## A70 (Pathogen-associated molecular patterns-induced protein A70), Arabidopsis thaliana

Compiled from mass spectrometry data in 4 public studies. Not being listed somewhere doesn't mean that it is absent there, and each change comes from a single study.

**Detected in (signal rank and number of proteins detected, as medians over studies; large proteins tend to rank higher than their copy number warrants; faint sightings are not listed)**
root	rank 5300 of 7800 (2 studies, 5300 to 5400)
whole plant	rank 6200 of 10000 (1 study)

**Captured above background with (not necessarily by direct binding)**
streptavidin pull-downs of biotinylated proteins from 4-day-old Arabidopsis thaliana seedlings | PNET1-TurboID pull-down vs wild type | quantified only in PNET1-TurboID (n=2)